**Eukaryotic translation initiation factor 3 subunit K (CHLRE_12g515650v5) in Chlamydomonas reinhardtii**

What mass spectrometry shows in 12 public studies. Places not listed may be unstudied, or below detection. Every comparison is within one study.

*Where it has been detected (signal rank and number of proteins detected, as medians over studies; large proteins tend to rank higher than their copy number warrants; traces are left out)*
* cultured cells: #620 of 2700 (10 studies, middle half 570 to 660)

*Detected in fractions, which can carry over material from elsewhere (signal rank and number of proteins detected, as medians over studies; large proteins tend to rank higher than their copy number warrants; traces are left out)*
* cultured cells, membranes: #300 of 1800 (1 study)
* cultured cells, thylakoids: #600 of 2200 (1 study)